Apoptosis inducing factor mitochondria associated 1 (AIFM1), Oryctolagus cuniculus

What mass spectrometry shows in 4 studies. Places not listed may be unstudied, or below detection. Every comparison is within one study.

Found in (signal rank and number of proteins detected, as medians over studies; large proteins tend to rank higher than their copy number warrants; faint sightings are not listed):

• heart left ventricle  no. 110 of 4300 (1 study)
• liver  no. 320 of 800 (3 studies, 310 to 450)
• liver (Oryctolagus cuniculus with Rabbit haemorrhagic disease virus)  no. 480 of 1200 (1 study)